# Leaf proteome of the Arabidopsis thaliana hypk-3 mutant compared with wild type

This comparison measured leaf proteins by label-free mass spectrometry in wild-type Arabidopsis thaliana and in hypk-3, a mutant line lacking normal HYPK function. HYPK binds the ribosome-associated NatA complex, which acetylates the N-termini of many proteins as they are made. Changes in N-terminal acetylation can affect protein stability and folding.

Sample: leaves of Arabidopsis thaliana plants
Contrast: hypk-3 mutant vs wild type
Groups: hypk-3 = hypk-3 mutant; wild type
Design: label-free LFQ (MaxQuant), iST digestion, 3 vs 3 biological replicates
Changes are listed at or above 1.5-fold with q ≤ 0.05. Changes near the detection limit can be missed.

Of 1161 proteins compared, 41 were higher and 27 lower in “hypk-3” than in “wild type”.

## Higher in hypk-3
At2g43590 Endochitinase At2g43590 [O24658]: 3.8x, 3/3 agree
JAL23 Jacalin-related lectin 23 [O80948]: 3.6x, 3/3 agree
At4g16260 Probable glucan endo-1,3-beta-glucosidase At4g16260 [Q8VZJ2]: 3.4x, 3/3 agree
PLP2 Patatin-like protein 2 [O48723]: 2.8x, 3/3 agree
ARGAH2 Arginase 2, chloroplastic/mitochondrial [Q9ZPF5]: 2.5x, 3/3 agree
At3g16530 Lectin-like protein At3g16530 [Q9LK72]: 2.5x, 3/3 agree
PER34 Peroxidase 34 [Q9SMU8]: 2.4x, 3/3 agree
LEC Lectin-like protein LEC [Q9LJR2]: 2.4x, 3/3 agree
At2g34810 Berberine bridge enzyme-like 16 [O64745]: 2.3x, 3/3 agree
TSA1 TSK-associating protein 1 [F4ICX9]: 2.2x, 3/3 agree
GSTF7 Glutathione S-transferase F7 [Q9SRY5]: 2.1x, 3/3 agree
BGLU18 Beta-D-glucopyranosyl abscisate beta-glucosidase [Q9SE50]: 2.1x, 3/3 agree
RD19A Cysteine protease RD19A [P43296]: 1.9x, 3/3 agree
GSTF8 Glutathione S-transferase F8, chloroplastic [Q96266]: 1.8x, 3/3 agree
At1g33590 Leucine-rich repeat (LRR) family protein [F4HR88]: 1.8x, 3/3 agree
GDH1 Glutamate dehydrogenase 1 [Q43314]: 1.8x, 3/3 agree
GSTF2 Glutathione S-transferase F2 [P46422]: 1.8x, 3/3 agree
CYCLASE1 Cyclase-like protein 1 [Q93V74]: 1.8x, 3/3 agree
HIR3 Hypersensitive-induced response protein 3 [Q9SRH6]: 1.8x, 3/3 agree
HACL 2-hydroxyacyl-CoA lyase [Q9LF46]: 1.7x, 3/3 agree
TGG2 Myrosinase 2 [Q9C5C2]: 1.7x, 3/3 agree
At1g23130 At1g23130/T26J12_10 [O49304]: 1.7x, 3/3 agree
At1g03220 Eukaryotic aspartyl protease family protein [Q9ZVS4]: 1.7x, 3/3 agree
APA1 Aspartic proteinase A1 [O65390]: 1.7x, 3/3 agree
At5g02940 Putative ion channel POLLUX-like 1 [Q8VZM7]: 1.7x, 3/3 agree
At4g17830 Acetylornithine deacetylase [Q9C5C4]: 1.7x, 3/3 agree
THFS Formate--tetrahydrofolate ligase [Q9SPK5]: 1.6x, 3/3 agree
LOX2 Lipoxygenase 2, chloroplastic [P38418]: 1.6x, 3/3 agree
SBP2 Selenium-binding protein 2 [Q93WN0]: 1.6x, 3/3 agree
TGG1 Myrosinase 1 [P37702]: 1.6x, 3/3 agree
PGDH1 D-3-phosphoglycerate dehydrogenase 1, chloroplastic [O49485]: 1.6x, 3/3 agree
AOC2 Allene oxide cyclase 2, chloroplastic [Q9LS02]: 1.6x, 3/3 agree
GSTF10 Glutathione S-transferase F10 [P42761]: 1.6x, 3/3 agree
XYLA Xylose isomerase [Q9FKK7]: 1.6x, 3/3 agree
ARALYDRAFT_488161 Uncharacterized protein [D7M5A2]: 1.6x, 2/2 agree
At5g07830 Heparanase-like protein 1 [Q9FF10]: 1.6x, 3/3 agree
MBP1 Myrosinase-binding protein 1 [Q9SAV0]: 1.5x, 3/3 agree
LOG8 Cytokinin riboside 5'-monophosphate phosphoribohydrolase LOG8 [Q84MC2]: 1.5x, 2/2 agree
At3g28220 AT3g28220/T19D11_3 [Q9LHA6]: 1.5x, 3/3 agree
PGDH2 D-3-phosphoglycerate dehydrogenase 2, chloroplastic [O04130]: 1.5x, 3/3 agree
SDH1-1 Succinate dehydrogenase [ubiquinone] flavoprotein subunit 1, mitochondrial [O82663]: 1.5x, 3/3 agree

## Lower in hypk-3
FUM2 Fumarate hydratase 2 [Q9FI53]: 3x, 3/3 agree
RD29A Low-temperature-induced 78 kDa protein [Q06738]: 2.8x, 3/3 agree
COR47 Dehydrin COR47 [P31168]: 2.5x, 3/3 agree
NAA15 N-terminal acetyltransferase A complex auxiliary subunit NAA15 [Q8VZM1]: 2.5x, 2/2 agree
At3g05900 Neurofilament protein-like protein [F4J9K9]: 2.5x, 3/3 agree
CCaP1 Cytosolic calcium-binding protein 1 [Q9SXE9]: 2.4x, 3/3 agree
KIN2 Stress-induced protein KIN2 [P31169]: 2.4x, 3/3 agree
LIL3.2 Light-harvesting complex-like protein 3 isotype 2, chloroplastic [Q6NKS4]: 2.2x, 3/3 agree
ADF3 Actin-depolymerizing factor 3 [Q9ZSK4]: 2.2x, 3/3 agree
COR15A Protein COLD-REGULATED 15A, chloroplastic [Q42512]: 2.2x, 3/3 agree
PSAN Photosystem I reaction center subunit N, chloroplastic [P49107]: 2.1x, 3/3 agree
CYS1 Cysteine proteinase inhibitor 1 [Q945Q1]: 2.1x, 3/3 agree
CP29B RNA-binding protein CP29B, chloroplastic [Q9ZUU4]: 1.9x, 3/3 agree
ERD10 Dehydrin ERD10 [P42759]: 1.9x, 3/3 agree
HEMB1 Delta-aminolevulinic acid dehydratase 1, chloroplastic [Q9SFH9]: 1.8x, 3/3 agree
XTH4 Xyloglucan endotransglucosylase/hydrolase protein 4 [Q39099]: 1.7x, 3/3 agree
ERD14 Dehydrin ERD14 [P42763]: 1.7x, 3/3 agree
PATL2 Patellin-2 [Q56ZI2]: 1.6x, 3/3 agree
RH3 DEAD-box ATP-dependent RNA helicase 3, chloroplastic [Q8L7S8]: 1.6x, 3/3 agree
CAD9 Probable cinnamyl alcohol dehydrogenase 9 [P42734]: 1.6x, 3/3 agree
PORB Protochlorophyllide reductase B, chloroplastic [P21218]: 1.6x, 3/3 agree
RPL28A Large ribosomal subunit protein eL28z [O82204]: 1.5x, 3/3 agree
ATX1 Copper transport protein ATX1 [Q94BT9]: 1.5x, 2/2 agree
TUBA4/TUBA6/TUBA2 Tubulin alpha-4 chain [Q0WV25]: 1.5x, 3/3 agree
LHCB2.2/LHCB2.1 Chlorophyll a-b binding protein 2.2, chloroplastic [Q9S7J7]: 1.5x, 2/2 agree
DIM Delta(24)-sterol reductase [Q39085]: 1.5x, 3/3 agree
ACT8/ACT2 Actin-8 [Q96293]: 1.5x, 3/3 agree

NAA15, the auxiliary subunit of NatA, is lower in hypk-3, as is fumarate hydratase FUM2. Defence-associated proteins rise, including an endochitinase, a glucan endo-1,3-beta-glucosidase, lectins, peroxidase PER34 and glutathione S-transferases. Cold- and drought-responsive dehydrins and COR proteins (RD29A, COR47, KIN2, ERD10, ERD14, COR15A) fall.